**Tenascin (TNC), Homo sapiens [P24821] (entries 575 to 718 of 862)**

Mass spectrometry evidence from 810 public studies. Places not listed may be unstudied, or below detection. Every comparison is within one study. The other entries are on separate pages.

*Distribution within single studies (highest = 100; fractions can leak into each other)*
  RPE1 cells 100, U2OS cells 30, HCT116 cells 2, HEK293T cells 2
  SNU-387 cells 100, HLE cells 42, HLF cells 28, SNU-182 cells 14, down to HuH-6 cells 1
  SK-MEL-2 cells 100, SK-MEL-147 cells 72, NCI-H1975 cells 29, LPS141 cells 26, down to BLM cells 20
  SW1990 cells 100, AsPC-1 cells 15, HPAC cells 4
  SNU-387 cells 100, HLE cells 42, HLF cells 28, SNU-182 cells 14, down to Huh-6 cells 1
  GIN28 cells 100, GIN8 cells 42, astrocytes 17, GIN31 cells 14
  GIN8 cells membranes 100, GIN28 cells membranes 91, astrocytes membranes 43, GIN31 cells membranes 41
  KURAMOCHI cells 100, NIH:OVCAR-3 cells 26, OVSAHO cells 16, ES-2 cells 13, down to SK-OV-3 cells 4
  gastric tumor stroma 100, gastric tumor tissue 22, gastric tumor tissue immune cells 8
  terminal ileum 100, distal colon 63, proximal colon 31
  fractions of MDA-MB-231 cells: small extracellular vesicles 100, large extracellular vesicles 43, motile vesicles 40, blebbisomes 25

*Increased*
  human 1BR3-hTERT immortalized fibroblasts | 6 Gy irradiation (48 h) vs untreated, in PBRM1 knockout cells | 2.3-fold (n=2)
  human 22Rv1 prostate cancer cells vs human RWPE-1 benign prostate epithelial cells | 22Rv1 prostate cancer cells vs benign RWPE-1 cells, both in MEM | quantified only in 22Rv1 (n=3)
  human A673 Ewing sarcoma cells with doxycycline-inducible EWSR1-FLI1 shRNA | doxycycline-induced EWSR1-FLI1 knockdown vs untreated | 1.7-fold (n=3)
  primary human alveolar type 2 epithelial cells cultured in decellularized human lung slices (newly synthesized proteins) | TGF-β1 (2 ng/ml, days 7-13) vs untreated, both at day 13 | 4.8-fold (n=4)
  culture medium of human articular cartilage explants | inflammatory cytokines (TNF-alpha, IL-6, sIL-6R) vs untreated | 6-fold (n=3, technical repeats)
  ascending colon biopsies from pediatric patients | Crohn's disease affected area vs control | 7.7-fold (n=32)
  ascending colon biopsies from pediatric patients | ulcerative colitis affected area vs control | 16-fold (n=30)
  human ASC/TERT1 adipose-derived mesenchymal stem cells carrying an empty vector | osteogenic induction for 14 days vs growth medium (day 0), mock control cells | 4.9-fold (n=3)
  blood plasma of adult humans depleted of 14 abundant proteins | dilated cardiomyopathy vs healthy controls | 2-fold (n=25)
  circulating extracellular vesicles from blood plasma of preterm neonates vs circulating extracellular vesicles from blood plasma of term neonates | preterm vs term birth, on day 1 of life | 2.9-fold (n=5)
  abundant-protein-depleted blood plasma from patients with acute decompensation of cirrhosis | 30-day non-survivors vs survivors, baseline plasma in acute decompensation of cirrhosis | 1.6-fold (n=50)
  serum from human adults | ARDS vs healthy controls | 2.8-fold (n=5)
  serum from human adults | ventilator-associated pneumonia vs healthy controls | 1.9-fold (n=4)
  human bone marrow-derived mesenchymal stromal cells expanded in culture | adipogenic differentiation (14 days) vs undifferentiated | 7.2-fold (n=5)
  brain tissue from human donors | c9+FTLD-TDP vs healthy control | 2.6-fold (n=10)
  surgically resected breast tissue from patients with triple-negative breast cancer | triple-negative breast tumor vs matched adjacent non-tumor tissue | 9.9-fold (n=9)
  human BT-549 breast cancer cells vs human MCF-10A breast epithelial cells | BT-549 triple-negative breast cancer cells vs non-tumorigenic MCF-10A cells | 12-fold (n=9)
  buccal mucosa tissue of human patients | oral squamous cell carcinoma vs normal-looking adjacent mucosa | 22-fold (n=4)
  human Calu-3 lung adenocarcinoma cells | ancestral SARS-CoV-2 (7 days) vs UV-inactivated ancestral virus | 2.1-fold (n=3)
  human Calu-3 lung adenocarcinoma cells | ancestral SARS-CoV-2 (7 days) vs not infected | 2.1-fold (n=3)
  human Calu-3 lung adenocarcinoma cells | alpha variant SARS-CoV-2 (7 days) vs not infected | 2.5-fold (n=3)
  engineered cardiac microtissues from human embryonic stem cell-derived cardiomyocytes and fibroblasts | hESC-macrophage engraftment vs no macrophages, day 3 | 1.8-fold (n=7)
  human carotid artery tissue | atheromatous plaque vs healthy artery | quantified only in Atheroma (n=5)
  brain microvessels isolated from post-mortem human cortex | development group (neonates and infants) vs children and adults | 5.8-fold (n=10)
  human cerebral organoids derived from stem cells | day 25 vs day 0 of differentiation | 1.3-fold (n=4)
  human cerebral organoids derived from stem cells | day 43 vs day 0 of differentiation | 1.4-fold (n=4)
  human cerebral organoids derived from stem cells | day 70 vs day 0 of differentiation | 1.9-fold (n=4)
  human cerebral organoids derived from stem cells | day 120 vs day 0 of differentiation | 3.3-fold (n=4)
  cerebrospinal fluid from human patients | subarachnoid hemorrhage vs control | 1.4-fold (n=4)
  extracellular vesicles isolated from the interstitium of human colon tissue | colon tumour vs non-tumour mucosa | 2.8-fold (n=10)
  colon tissue from colorectal cancer patients | colorectal cancer tumor vs adjacent normal tissue | 2.2-fold (n=45)
  colon mucosa from surgical resections of humans | inflamed Crohn's disease vs non-IBD control | 26-fold (n=8)
  colorectal carcinoma tissue vs colorectal adenoma tissue | colorectal cancer vs adenoma | 3.1-fold (n=30)
  colorectal adenocarcinoma tissue of colorectal cancer patients vs colonic mucosa of colorectal cancer patients | colorectal adenocarcinoma vs matched benign colonic mucosa | 3-fold (n=15)
  10-week cortical organoids differentiated from human induced pluripotent stem cells vs human induced pluripotent stem cells (UCLiOO017-A-1 line) | cortical organoids (IDMA medium) vs undifferentiated iPSCs | quantified only in IDMA organoid (n=3)
  10-week cortical organoids differentiated from human induced pluripotent stem cells vs human induced pluripotent stem cells (UCLiOO017-A-1 line) | cortical organoids (BrainPhys medium) vs undifferentiated iPSCs | quantified only in BrainPhys organoid (n=3)
  human Daoy medulloblastoma cells | LIN28B siRNA vs non-targeting control siRNA | 1.6-fold (n=3)
  laser-capture microdissected dentate gyrus of human hippocampus | semantic dementia vs non-demented controls | 2.1-fold (n=15)
  conditioned medium of human DiFi colorectal cancer cells | 3D bioreactor vs 2D plate culture, exomeres | 23-fold (n=3)
  conditioned medium of human DiFi colorectal cancer cells | 3D bioreactor vs 2D plate culture, supermeres | quantified only in Supermere 3D (n=3)
  small extracellular vesicles from human DKs-8 colon epithelial cells | VAP-A shRNA KD1 vs scrambled shRNA control | 7.5-fold (n=3)
  small extracellular vesicles from human DKs-8 colon epithelial cells | VAP-A shRNA KD2 vs scrambled shRNA control | 6.7-fold (n=3)
  embryoid bodies differentiated from human H9 embryonic stem cells vs human H9 embryonic stem cells | embryoid body differentiation vs undifferentiated stem cells | 2.4-fold (n=3)
  embryoid bodies differentiated from human HS980 embryonic stem cells vs human HS980 embryonic stem cells | embryoid body differentiation vs undifferentiated stem cells | 2.1-fold (n=3)
  pan-cytokeratin-positive keratinocytes laser-microdissected from FFPE skin biopsies of people | toxic epidermal necrolysis vs healthy skin | 2.6-fold (n=5)
  esophageal biopsies from people | active eosinophilic esophagitis vs controls without active disease | 7.7-fold (n=15)
  human EW-3 Ewing sarcoma cells with doxycycline-inducible EWSR1-ERG shRNA | doxycycline-induced EWSR1-ERG knockdown vs untreated | 1.5-fold (n=3)
  human foreskin fibroblasts (HFF) | 10 uM niclosamide vs DMSO | 2.4-fold (n=3, technical repeats)
  conditioned medium of patient-derived human glioblastoma cell lines MGG4, MGG6 and MGG8 | differentiated glioma cells vs glioma stem-like cells | 5.8-fold (n=3)
  human GSC456 glioblastoma stem cells | YRDC knockdown vs control knockdown, both in high threonine medium | 3.3-fold (n=4)
  human HaCaT keratinocytes | high-irradiance blue light vs dark control | 2.8-fold (n=3)
  culture medium of human HaCaT keratinocytes | V8 protease (24 h) vs vehicle control | 14-fold (n=5)
  human HCCLM3 hepatocellular carcinoma cells | TGFB1 (10 ng/mL, 48 h) vs untreated | 21-fold (n=3)
  human HEK293 cells | ATP5F1B knockout vs wild type | quantified only in ATP5F1B KO (n=3)
  3D spheroids of primary human hepatocytes | serum-free substitute vs fetal bovine serum at seeding, 3 weeks culture | 4.8-fold (n=4)
  human HepG2 cells | simvastatin (25 µM, 48 h) vs vehicle control | 4.8-fold (n=3, technical repeats)
  human HFFF-TERT telomerase-immortalised foreskin fibroblasts | MVA infection with cytosine arabinoside (18 h) vs mock-infected | 1.3-fold (n=2)
  NP-40-insoluble fraction of human IMR90 lung fibroblasts | replicative senescent vs proliferative | 1.7-fold (n=4)
  human IMR90 lung fibroblasts | replicative senescent vs proliferative cells | 1.5-fold (n=4)
  induced hepatocytes differentiated from human iPSCs in culture vs human induced pluripotent stem cells | induced hepatocytes vs iPSCs, both control | quantified only in iHep control (n=5)
  human hiPSC-derived Ngn2-induced neurons vs human hiPSCs | Ngn2-induced neurons (18 days) vs hiPSCs | 22-fold (n=2)
  human iPSC-derived NGN2-induced glutamatergic neurons | differentiation time point 10 vs time point 1 | 23-fold (n=2)
  H9 human embryonic stem cells differentiating into induced neurons by NGN2 induction | day 6 vs day 0 of neuronal differentiation | 3-fold (n=2)
  H9 human embryonic stem cells differentiating into induced neurons by NGN2 induction | day 8 vs day 0 of neuronal differentiation | 4.3-fold (n=2)
  H9 human embryonic stem cells differentiating into induced neurons by NGN2 induction | day 10 vs day 0 of neuronal differentiation | 14-fold (n=2)
  H9 human embryonic stem cells differentiating into induced neurons by NGN2 induction | day 12 vs day 0 of neuronal differentiation | 10-fold (n=2); this study has 2 more such comparisons
  human H9 embryonic stem cell-derived induced neurons at day 12 of differentiation | FAM134C-GFP expression vs wild type | 1.3-fold (n=3)
  human iPSC-derived cells carrying doxycycline-inducible NGN2, cultured feeder-free | day 7 of neuronal induction vs undifferentiated iPSCs | 7.1-fold (n=3)
  human iPSC-derived cells carrying doxycycline-inducible NGN2, cultured feeder-free | day 14 of neuronal induction vs undifferentiated iPSCs | 8.8-fold (n=3)
  infrarenal abdominal aorta tissue from human adults | aneurysm tissue without thrombus vs control aorta | 12-fold (n=5)
  laser-microdissected inner epidermis (excluding stratum corneum) of human skin biopsies | lesional psoriasis skin vs healthy control skin | 3.7-fold (n=8)
  human induced pluripotent stem cells differentiated into keratinocytes in culture | passage 0 vs day 17 of differentiation | 3.7-fold (n=5)
  macrophages differentiated from human induced pluripotent stem cells | IFNγ plus LPS (48 h) vs untreated | 4.7-fold (n=3)
  macrophages differentiated from human induced pluripotent stem cells | IL-4 (48 h) vs untreated | 2.6-fold (n=3)
  macrophages differentiated from human induced pluripotent stem cells | IFNγ plus LPS vs IL-4 (48 h) | 1.7-fold (n=3)
  human KOLF2.1J iPSCs differentiated into neurons in culture | day 7 of neuronal differentiation vs undifferentiated iPSCs | 9.4-fold (n=5)
  human KOLF2.1J iPSCs differentiated into neurons in culture | day 10 of neuronal differentiation vs undifferentiated iPSCs | 6.9-fold (n=5)
  human KOLF2.1J iPSCs differentiated into neurons in culture | day 14 of neuronal differentiation vs undifferentiated iPSCs | 5.7-fold (n=5)
  human KOLF2.1J iPSCs differentiated into neurons in culture | day 21 of neuronal differentiation vs undifferentiated iPSCs | 5.6-fold (n=5)
  human KOLF2.1J iPSCs differentiated into neurons in culture | day 28 of neuronal differentiation vs undifferentiated iPSCs | 4.3-fold (n=5)
  human NGN3-inducible iPSC-derived neurons (NGN3m line) differentiated in culture | day 5 vs day 3 of doxycycline-induced NGN3 differentiation | quantified only in Day 5 (n=3)
  human Ff-I01 iPSCs differentiated into hepatocyte-like cells in 2D culture | day 4 of differentiation vs day 0 iPSCs | 6.1-fold (n=2)
  human Ff-I01 iPSCs differentiated into hepatocyte-like cells in 2D culture | day 7 of differentiation vs day 0 iPSCs | 4.2-fold (n=3)
  human Ff-I01 iPSCs differentiated into hepatocyte-like cells in 2D culture | day 9 of differentiation vs day 0 iPSCs | 6.4-fold (n=3)
  human Ff-I01 iPSCs differentiated into hepatocyte-like cells in 2D culture | day 11 of differentiation vs day 0 iPSCs | 7.5-fold (n=3); this study has 3 more such comparisons
  human JMSU1 bladder cancer cells | erdafitinib-resistant vs parental | 2.8-fold (n=3)
  human K029A melanoma cells | pitavastatin (24 h) vs DMSO, in BRAF-inhibitor resistant cells | 6.6-fold (n=3)
  human K029A melanoma cells | chronic BRAF-inhibitor resistant vs parental, both DMSO-treated | 4.4-fold (n=3)
  chronically BRAF-inhibitor adapted human K029A melanoma cells | pitavastatin (24 h) vs DMSO, in LacZ-expressing cells | 2.1-fold (n=3)
  formalin-fixed paraffin-embedded kidney transplant biopsies from patients | polyomavirus BK nephropathy vs stable graft function control | quantified only in BK nephropathy (n=5, technical repeats)
  kidney organoids differentiated from human induced pluripotent stem cells | day 34 vs day 22 of differentiation | 9.8-fold (n=3)
  culture medium of human kidney PDGFRβ+ mesenchymal cells | TGF-β1 (48 h) vs untreated | 2.3-fold (n=3)
  culture medium of human kidney PDGFRβ+ mesenchymal cells | TGF-β1 (72 h) vs untreated | 3.5-fold (n=3)
  culture medium of human kidney PDGFRβ+ mesenchymal cells | TGF-β1 (96 h) vs untreated | 1.9-fold (n=3)
  primary human kidney proximal tubular epithelial cells (hTECs) expanded in culture | TGF-β for 48 h (samples labelled tgfb_1ug) vs untreated | 1.4-fold (n=3)
  primary human kidney proximal tubular epithelial cells (hTECs) expanded in culture | TGF-β for 48 h (samples labelled tgfb_2ug) vs untreated | 1.5-fold (n=3)
  left ventricular myocardial tissue of human adults | aortic valve stenosis vs mitral valve regurgitation | 5.3-fold (n=17)
  liver tissue of patients with metastatic colorectal cancer vs colon tissue of patients with metastatic colorectal cancer | liver metastasis vs normal adjacent colon mucosa | 6.5-fold (n=4)
  formalin-fixed paraffin-embedded liver tissue from patients with hepatocellular carcinoma | lymphocyte-rich hepatocellular carcinoma vs adjacent normal tissue | 1.7-fold (n=13)
  RIPA-soluble protein fraction of human liver tissue | severe alcohol-related hepatitis vs healthy liver | 7.9-fold (n=11)
  RIPA-soluble protein fraction of human liver tissue | severe alcohol-related hepatitis vs alcohol-related cirrhosis | 6.3-fold (n=12)
  human LN-229 glioblastoma cells stably expressing shRNA | HOTAIRM1 shRNA knockdown vs non-target shRNA | 1.6-fold (n=4)
  human LUHMES cells differentiated towards neurons in culture | day 15 of differentiation vs day 0, wild type | quantified only in WT day 15 (n=3)
  lung tissue biopsies from adult patients | idiopathic pulmonary fibrosis vs control | 2-fold (n=11)
  surgically resected lung tissue from lung adenocarcinoma patients | lung adenocarcinoma vs matched adjacent normal lung | 2.7-fold (n=22)
  lung tissue of non-small cell lung cancer patients | lung tumor vs normal tumor-adjacent tissue | 2.1-fold (n=25)
  insoluble ECM fraction of human lung tissue | idiopathic pulmonary fibrosis vs non-ILD control | 4.9-fold (n=5)
  human LX2 hepatic stellate cells | TGFb vs serum-free medium alone | 2.6-fold (n=3)
  human LX-2 hepatic stellate cell line lysates | TGF-β1 vs untreated | 2.2-fold (n=6)
  human MDA-MB-231 breast cancer cells | palbociclib (7 days) vs DMSO, serum-free medium for the last 24 h | 1.4-fold (n=3)
  human MDA-MB-435 cells | CPYPP (10 µM, 24 h) vs untreated | 3.5-fold (n=2)
  WHO grade I meningioma tumour tissue from patients | formalin-fixed paraffin-embedded vs fresh frozen preservation | 2.2-fold (n=8)
  human NB1 neuroblastoma cells | ALKAL2 (24 h) vs untreated | 3.6-fold (n=2)
  human NCI-H1944 lung adenocarcinoma cells | IFN-γ (48 h) vs no IFN-γ, both with negative control siRNA | 1.5-fold (n=3)
  human NCI-H1944 lung adenocarcinoma cells | IFN-γ (24 h) vs no IFN-γ, both with PTP4A1 siRNA | 1.4-fold (n=3)
  human NCI-H1944 lung adenocarcinoma cells | IFN-γ (48 h) vs no IFN-γ, both with PTP4A1 siRNA | 1.6-fold (n=3)
  hSYN1::dTomato-positive cells FACS-sorted from telencephalic organoids grown from human H9 dual reporter stem cells | day 120 vs day 40 in hSYN1::dTomato+ neurons | 1.4-fold (n=3)
  human OVCAR3 ovarian cancer cells | wheldone (1 µM, 24 h) vs DMSO | 3.1-fold (n=3)
  human PANC-1 pancreatic carcinoma cells | vvDD-IL15 vaccinia virus infection vs mock | 1.5-fold (n=4)
  human PANC-1 pancreatic carcinoma cells | vvDD-IL2 vaccinia virus infection vs mock | 1.8-fold (n=4)
  formalin-fixed paraffin-embedded pancreas tissue from people | acinar cell carcinoma vs normal | 3.7-fold (n=9)
  formalin-fixed paraffin-embedded pancreas tissue from people | pancreatoblastoma vs normal | 15-fold (n=9)
  formalin-fixed paraffin-embedded pancreas tissue from people | pancreatic ductal adenocarcinoma vs normal | 18-fold (n=9)
  pancreatic cells differentiated in vitro from human embryonic stem cell line HUES8 | day 59 duct-like organoids vs day 13 pancreatic progenitors | 1.8-fold (n=3)
  conditioned medium of human pancreatic stellate cells | crenolanib vs PDGFB | 1.6-fold (n=3)
  human PC3 prostate cancer cells vs human RWPE-1 benign prostate epithelial cells | PC3 prostate cancer cells vs benign RWPE-1 cells, both in MEM | quantified only in PC3 (n=3)
  human PC3 cells | compound T (48 h) vs DMSO | 2.1-fold (n=3)
  human POE Ewing sarcoma cells with doxycycline-inducible EWSR1-FLI1 shRNA | doxycycline-induced EWSR1-FLI1 knockdown vs untreated | 3-fold (n=3)
  in vitro differentiated human SGBS adipocytes | 10 µM TBBPA vs DMSO (8 days) | 1.8-fold (n=4)
  retinoic acid-differentiated human SH-SY5Y neuroblastoma cells | BCH-HSP-C01 vs DMSO vehicle, in AP4B1 wild type cells | 2.2-fold (n=6)
  retinoic acid-differentiated human SH-SY5Y neuroblastoma cells | BCH-HSP-C01 vs DMSO vehicle, in AP4B1 knockout cells | 2.5-fold (n=6)
  full-thickness skin biopsies from leg wounds of healthy older adults | 7 days after wounding vs 1 day after wounding | 2.8-fold (n=14)
  human SK-MEL-2 melanoma cells | CDS2 knockout vs control sgRNA | 2.8-fold (n=4)